Zymomonas mobilis CDP-glycerol:poly(Glycerophosphate) glycerophosphotransferase (ZMO1734)

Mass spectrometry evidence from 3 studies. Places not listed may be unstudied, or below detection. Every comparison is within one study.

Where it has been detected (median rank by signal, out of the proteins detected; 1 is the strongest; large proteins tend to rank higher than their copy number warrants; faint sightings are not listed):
  cultured cells — rank 970 of 1600 (1 study)

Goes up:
  Zymomonas mobilis ZM4 cultures grown anaerobically; 0.15 M isobutanol vs untreated minimal medium: 1.8x (n=4)

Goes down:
  Zymomonas mobilis ZM4 cells grown in rich medium with glucose; aerobic vs anaerobic growth, rich medium, growth phase: 1.7x (n=3)